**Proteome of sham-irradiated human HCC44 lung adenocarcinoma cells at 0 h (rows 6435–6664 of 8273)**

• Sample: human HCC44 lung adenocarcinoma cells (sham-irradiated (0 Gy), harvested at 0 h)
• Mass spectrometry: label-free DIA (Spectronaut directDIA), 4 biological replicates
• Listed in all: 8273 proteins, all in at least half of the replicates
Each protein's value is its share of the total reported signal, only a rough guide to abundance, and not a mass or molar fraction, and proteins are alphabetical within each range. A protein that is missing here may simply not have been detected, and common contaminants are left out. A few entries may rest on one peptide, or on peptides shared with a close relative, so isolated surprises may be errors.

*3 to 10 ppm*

| gene | accession | protein name |
| --- | --- | --- |
| ABCD1 | P33897 | ATP-binding cassette sub-family D member 1 |
| ABHD17A | Q96GS6 | Alpha/beta hydrolase domain-containing protein 17A |
| ABLIM3 | O94929 | Actin-binding LIM protein 3 |
| ACVR1B | P36896 | Activin receptor type-1B |
| ADD2 | P35612 | Beta-adducin |
| ADI1 | Q9BV57 | Acireductone dioxygenase |
| AKR1C3 | A0A0A0MSS8 | Aldo-keto reductase family 1 member C3 |
| ALG13 | Q9NP73 | UDP-N-acetylglucosamine transferase subunit ALG13 |
| AMOTL1 | Q8IY63 | Angiomotin-like protein 1 |
| ANXA8 | P13928 | Annexin A8 |
| APBA3 | O96018 | Amyloid-beta A4 precursor protein-binding family A member 3 |
| ARAF | P10398 | Serine/threonine-protein kinase A-Raf |
| AREL1 | O15033 | Apoptosis-resistant E3 ubiquitin protein ligase 1 |
| ARL6 | Q9H0F7 | ADP-ribosylation factor-like protein 6 |
| ASB7 | Q9H672 | Ankyrin repeat and SOCS box protein 7 |
| ASPN | Q9BXN1 | Asporin |
| ATPSCKMT | Q6P4H8 | ATP synthase subunit C lysine N-methyltransferase |
| B4GALT4 | O60513 | Beta-1,4-galactosyltransferase 4 |
| BAG1 | Q99933 | BAG family molecular chaperone regulator 1 |
| BICDL2 | A1A5D9 | BICD family-like cargo adapter 2 |
| BIRC5 | O15392 | Baculoviral IAP repeat-containing protein 5 |
| BRPF1 | P55201 | Peregrin |
| BSDC1 | Q9NW68 | BSD domain-containing protein 1 |
| BUB1B | O60566 | Mitotic checkpoint serine/threonine-protein kinase BUB1 beta |
| C1orf174 | Q8IYL3 | UPF0688 protein C1orf174 |
| C9orf85 | Q96MD7 | Uncharacterized protein C9orf85 |
| CASC3 | O15234 | Protein CASC3 |
| CASKIN2 | Q8WXE0 | Caskin-2 |
| CBS | P35520 | Cystathionine beta-synthase |
| CCDC71L | Q8N9Z2 | Coiled-coil domain-containing protein 71L |
| CCDC9B | Q6ZUT6 | Coiled-coil domain-containing protein 9B |
| CCNE2 | O96020 | G1/S-specific cyclin-E2 |
| CDC25C | P30307 | M-phase inducer phosphatase 3 |
| CDC42EP3 | Q9UKI2 | Cdc42 effector protein 3 |
| CDCA5 | Q96FF9 | Sororin |
| CDK5RAP2 | Q96SN8 | CDK5 regulatory subunit-associated protein 2 |
| CENPC | Q03188 | Centromere protein C |
| CENPX | A8MT69 | Centromere protein X |
| CEP97 | Q8IW35 | Centrosomal protein of 97 kDa |
| CHDH | Q8NE62 | Choline dehydrogenase, mitochondrial |
| CIAO3 | Q9H6Q4 | Cytosolic iron-sulfur assembly component 3 |
| CLASRP | Q8N2M8 | CLK4-associating serine/arginine rich protein |
| CLK2 | P49760 | Dual specificity protein kinase CLK2 |
| CNIH1 | O95406 | Protein cornichon homolog 1 |
| COPRS | Q9NQ92 | Coordinator of PRMT5 and differentiation stimulator |
| COPS7B | Q9H9Q2 | COP9 signalosome complex subunit 7b |
| COQ2 | Q96H96 | 4-hydroxybenzoate polyprenyltransferase, mitochondrial |
| CRABP2 | P29373 | Cellular retinoic acid-binding protein 2 |
| CSGALNACT2 | Q8N6G5 | Chondroitin sulfate N-acetylgalactosaminyltransferase 2 |
| CSNK1G2 | P78368 | Casein kinase I isoform gamma-2 |
| CTTNBP2NL | Q9P2B4 | CTTNBP2 N-terminal-like protein |
| CWF19L2 | Q2TBE0 | CWF19-like protein 2 |
| CYP4F11 | Q9HBI6 | Cytochrome P450 4F11 |
| DIPK1A | Q5T7M9 | Divergent protein kinase domain 1A |
| DNAJB2 | P25686 | DnaJ homolog subfamily B member 2 |
| DNAJC25 | Q9H1X3 | DnaJ homolog subfamily C member 25 |
| DTNB | O60941 | Dystrobrevin beta |
| DUSP11 | O75319 | RNA/RNP complex-1-interacting phosphatase |
| DUSP14 | O95147 | Dual specificity protein phosphatase 14 |
| EDRF1 | Q3B7T1 | Erythroid differentiation-related factor 1 |
| EME1 | Q96AY2 | Structure-specific endonuclease subunit EME1 |
| EP400P1 | Q6ZTU2 | Putative EP400-like protein |
| EPB41L4B | Q9H329 | Band 4.1-like protein 4B |
| ESRRA | P11474 | Steroid hormone receptor ERR1 |
| EXO1 | Q9UQ84 | Exonuclease 1 |
| FADS2 | O95864 | Acyl-CoA 6-desaturase |
| FAM76B | Q5HYJ3 | Protein FAM76B |
| FBXL19 | Q6PCT2 | F-box/LRR-repeat protein 19 |
| FGFRL1 | Q8N441 | Fibroblast growth factor receptor-like 1 |
| FICD | Q9BVA6 | Protein adenylyltransferase FICD |
| FIGNL1 | Q6PIW4 | Fidgetin-like protein 1 |
| FUT11 | Q495W5 | GDP-fucose protein O-fucosyltransferase 4 |
| FYTTD1 | Q96QD9 | UAP56-interacting factor |
| GINS4 | Q9BRT9 | DNA replication complex GINS protein SLD5 |
| GPN1 | Q9HCN4 | GPN-loop GTPase 1 |
| GPX3 | P22352 | Glutathione peroxidase 3 |
| H0Y858 | H0Y858 | Toll-like receptor 9 |
| HAUS3 | Q68CZ6 | HAUS augmin-like complex subunit 3 |
| HIKESHI | Q53FT3 | Protein Hikeshi |
| HOMER3 | Q9NSC5 | Homer protein homolog 3 |
| HOXA3 | O43365 | Homeobox protein Hox-A3 |
| HSP90AB4P | Q58FF6 | Putative heat shock protein HSP 90-beta 4 |
| IFT74 | Q96LB3 | Intraflagellar transport protein 74 homolog |
| IKBKB | O14920 | Inhibitor of nuclear factor kappa-B kinase subunit beta |
| IRF2 | P14316 | Interferon regulatory factor 2 |
| IRS1 | P35568 | Insulin receptor substrate 1 |
| ITGB3 | P05106 | Integrin beta-3 |
| ITPRIPL2 | Q3MIP1 | Inositol 1,4,5-trisphosphate receptor-interacting protein-like 2 |
| KATNAL1 | Q9BW62 | Katanin p60 ATPase-containing subunit A-like 1 |
| KCNMA1 | Q12791 | Calcium-activated potassium channel subunit alpha-1 |
| KIF1A | Q12756 | Kinesin-like protein KIF1A |
| KNTC1 | P50748 | Kinetochore-associated protein 1 |
| KYAT3 | Q6YP21 | Kynurenine--oxoglutarate transaminase 3 |
| LAMA3 | Q16787 | Laminin subunit alpha-3 |
| LENG9 | Q96B70 | Leukocyte receptor cluster member 9 |
| LIN37 | Q96GY3 | Protein lin-37 homolog |
| LIN9 | Q5TKA1 | Protein lin-9 homolog |
| LRBA | A0A494BZW2 | LPS responsive beige-like anchor protein |
| LRRC41 | Q15345 | Leucine-rich repeat-containing protein 41 |
| LRSAM1 | Q6UWE0 | E3 ubiquitin-protein ligase LRSAM1 |
| LTBP4 | Q8N2S1 | Latent-transforming growth factor beta-binding protein 4 |
| LYSMD1 | Q96S90 | LysM and putative peptidoglycan-binding domain-containing protein 1 |
| MAGEB1 | P43366 | Melanoma-associated antigen B1 |
| MAP3K7 | O43318 | Mitogen-activated protein kinase kinase kinase 7 |
| MAPKAP1 | Q9BPZ7 | Target of rapamycin complex 2 subunit MAPKAP1 |
| MBIP | Q9NS73 | MAP3K12-binding inhibitory protein 1 |
| MEIS2 | O14770 | Homeobox protein Meis2 |
| MICB | Q29980 | MHC class I polypeptide-related sequence B |
| MIS18A | Q9NYP9 | Protein Mis18-alpha |
| MLH3 | Q9UHC1 | DNA mismatch repair protein Mlh3 |
| MST1 | P26927 | Hepatocyte growth factor-like protein |
| MVB12A | Q96EY5 | Multivesicular body subunit 12A |
| MVK | Q03426 | Mevalonate kinase |
| MYL6B | P14649 | Myosin light chain 6B |
| MYO10 | Q9HD67 | Unconventional myosin-X |
| MYO9A | B2RTY4 | Unconventional myosin-IXa |
| NAB2 | Q15742 | NGFI-A-binding protein 2 |
| NCK2 | O43639 | Cytoplasmic protein NCK2 |
| NEDD8-MDP1 | E9PL57 | NEDD8-MDP1 readthrough |
| NSD3 | Q9BZ95 | Histone-lysine N-methyltransferase NSD3 |
| NSMCE1 | Q8WV22 | Non-structural maintenance of chromosomes element 1 homolog |
| NUBP2 | Q9Y5Y2 | Cytosolic Fe-S cluster assembly factor NUBP2 |
| NUDT4 | Q9NZJ9 | Diphosphoinositol polyphosphate phosphohydrolase 2 |
| NXPE3 | Q969Y0 | NXPE family member 3 |
| PAFAH2 | Q99487 | Platelet-activating factor acetylhydrolase 2, cytoplasmic |
| PAN3 | Q58A45 | PAN2-PAN3 deadenylation complex subunit PAN3 |
| PEX26 | Q7Z412 | Peroxisome assembly protein 26 |
| PGAP6 | Q9HCN3 | Post-GPI attachment to proteins factor 6 |
| PHACTR2 | O75167 | Phosphatase and actin regulator 2 |
| PI4KB | Q9UBF8 | Phosphatidylinositol 4-kinase beta |
| PIK3CA | P42336 | Phosphatidylinositol 4,5-bisphosphate 3-kinase catalytic subunit alpha isoform |
| PKN3 | Q6P5Z2 | Serine/threonine-protein kinase N3 |
| POC5 | Q8NA72 | Centrosomal protein POC5 |
| PRKCG | P05129 | Protein kinase C gamma type |
| RAB6B | J3KR73 | RAB6B, member RAS oncogene family |
| RANBP9 | Q96S59 | Ran-binding protein 9 |
| RAPGEF6 | Q8TEU7 | Rap guanine nucleotide exchange factor 6 |
| RBM45 | Q8IUH3 | RNA-binding protein 45 |
| RBM4B | Q9BQ04 | RNA-binding protein 4B |
| RC3H1 | Q5TC82 | Roquin-1 |
| RC3H2 | Q9HBD1 | Roquin-2 |
| RELCH | Q9P260 | RAB11-binding protein RELCH |
| RHBDF2 | Q6PJF5 | Inactive rhomboid protein 2 |
| RILPL1 | Q5EBL4 | RILP-like protein 1 |
| RIOK1 | Q9BRS2 | Serine/threonine-protein kinase RIO1 |
| RPAP2 | Q8IXW5 | Putative RNA polymerase II subunit B1 CTD phosphatase RPAP2 |
| RPS6KB1 | P23443 | Ribosomal protein S6 kinase beta-1 |
| RTKN | Q9BST9 | Rhotekin |
| SAMD4B | Q5PRF9 | Protein Smaug homolog 2 |
| SASS6 | Q6UVJ0 | Spindle assembly abnormal protein 6 homolog |
| SEMA4C | Q9C0C4 | Semaphorin-4C |
| SH3D19 | Q5HYK7 | SH3 domain-containing protein 19 |
| SKA1 | Q96BD8 | SKA complex subunit 1 |
| SLC10A7 | Q0GE19 | Sodium/bile acid cotransporter 7 |
| SLC12A6 | Q9UHW9 | Solute carrier family 12 member 6 |
| SLC16A2 | P36021 | Monocarboxylate transporter 8 |
| SLC23A2 | Q9UGH3 | Solute carrier family 23 member 2 |
| SLC25A18 | Q9H1K4 | Mitochondrial glutamate carrier 2 |
| SLC25A26 | Q70HW3 | Mitochondrial S-adenosylmethionine carrier protein |
| SLC25A37 | Q9NYZ2 | Mitoferrin-1 |
| SLC25A38 | Q96DW6 | Mitochondrial glycine transporter |
| SLC27A2 | O14975 | Long-chain fatty acid transport protein 2 |
| SLC35C2 | Q9NQQ7 | Solute carrier family 35 member C2 |
| SLC50A1 | Q9BRV3 | Sugar transporter SWEET1 |
| SMUG1 | Q53HV7 | Single-strand selective monofunctional uracil DNA glycosylase |
| SMURF2 | Q9HAU4 | E3 ubiquitin-protein ligase SMURF2 |
| SNUPN | O95149 | Snurportin-1 |
| SNX30 | Q5VWJ9 | Sorting nexin-30 |
| SPIRE1 | Q08AE8 | Protein spire homolog 1 |
| SRCAP | Q6ZRS2 | Helicase SRCAP |
| SUCO | Q9UBS9 | SUN domain-containing ossification factor |
| SUSD1 | Q6UWL2 | Sushi domain-containing protein 1 |
| SYNJ1 | O43426 | Synaptojanin-1 |
| SYT1 | P21579 | Synaptotagmin-1 |
| TADA1 | Q96BN2 | Transcriptional adapter 1 |
| TANGO6 | Q9C0B7 | Transport and Golgi organization protein 6 homolog |
| TASOR | Q9UK61 | Protein TASOR |
| TASP1 | Q9H6P5 | Threonine aspartase 1 |
| TCAIM | Q8N3R3 | T-cell activation inhibitor, mitochondrial |
| TCF20 | Q9UGU0 | Transcription factor 20 |
| TEC | P42680 | Tyrosine-protein kinase Tec |
| THADA | Q6YHU6 | tRNA (32-2'-O)-methyltransferase regulator THADA |
| TICRR | Q7Z2Z1 | Treslin |
| TIMP2 | P16035 | Metalloproteinase inhibitor 2 |
| TMCC1 | O94876 | Transmembrane and coiled-coil domains protein 1 |
| TMEM128 | Q5BJH2 | Transmembrane protein 128 |
| TMEM175 | Q9BSA9 | Endosomal/lysosomal proton channel TMEM175 |
| TMEM263 | Q8WUH6 | Transmembrane protein 263 |
| TMEM44 | Q2T9K0 | Transmembrane protein 44 |
| TMEM94 | Q12767 | Transmembrane protein 94 |
| TMT1B | Q6UX53 | Thiol S-methyltransferase TMT1B |
| TNRC6A | Q8NDV7 | Trinucleotide repeat-containing gene 6A protein |
| TOM1L2 | Q6ZVM7 | TOM1-like protein 2 |
| TONSL | Q96HA7 | Tonsoku-like protein |
| TPCN2 | Q8NHX9 | Two pore channel protein 2 |
| TRIM41 | Q8WV44 | E3 ubiquitin-protein ligase TRIM41 |
| TRIP12 | A0A994J755 | E3 ubiquitin-protein ligase |
| TROAP | Q12815 | Tastin |
| TRPM7 | Q96QT4 | Transient receptor potential cation channel subfamily M member 7 |
| TSC22D4 | Q9Y3Q8 | TSC22 domain family protein 4 |
| TTC21B | Q7Z4L5 | Tetratricopeptide repeat protein 21B |
| TUFT1 | Q9NNX1 | Tuftelin |
| TXNL4A | P83876 | Thioredoxin-like protein 4A |
| UBE2Q1 | Q7Z7E8 | Ubiquitin-conjugating enzyme E2 Q1 |
| UBL7 | Q96S82 | Ubiquitin-like protein 7 |
| UBTD2 | Q8WUN7 | Ubiquitin domain-containing protein 2 |
| URGCP | Q8TCY9 | Up-regulator of cell proliferation |
| USP6NL | Q92738 | USP6 N-terminal-like protein |
| VAMP4 | O75379 | Vesicle-associated membrane protein 4 |
| VCPIP1 | Q96JH7 | Deubiquitinating protein VCPIP1 |
| VPS13B | Q7Z7G8 | Intermembrane lipid transfer protein VPS13B |
| WASHC3 | Q9Y3C0 | WASH complex subunit 3 |
| WDR4 | P57081 | tRNA (guanine-N(7)-)-methyltransferase non-catalytic subunit WDR4 |
| WDR41 | Q9HAD4 | WD repeat-containing protein 41 |
| WDR59 | Q6PJI9 | GATOR2 complex protein WDR59 |
| WDR89 | Q96FK6 | WD repeat-containing protein 89 |
| WDR90 | Q96KV7 | WD repeat-containing protein 90 |
| WLS | Q5T9L3 | Protein wntless homolog |
| ZCCHC17 | Q9NP64 | Zinc finger CCHC domain-containing protein 17 |
| ZCRB1 | Q8TBF4 | Zinc finger CCHC-type and RNA-binding motif-containing protein 1 |
| ZDHHC18 | Q9NUE0 | Palmitoyltransferase ZDHHC18 |
| ZMYND8 | Q9ULU4 | MYND-type zinc finger-containing chromatin reader ZMYND8 |
| ZNF146 | Q15072 | Zinc finger protein OZF |
| ZNF462 | Q96JM2 | Zinc finger protein 462 |
| ZNF48 | Q96MX3 | Zinc finger protein 48 |
| ZNF516 | Q92618 | Zinc finger protein 516 |
| ZNF668 | Q96K58 | Zinc finger protein 668 |
| ZNF800 | Q2TB10 | Zinc finger protein 800 |
| ZNFX1 | Q9P2E3 | NFX1-type zinc finger-containing protein 1 |
| ZWILCH | Q9H900 | Protein zwilch homolog |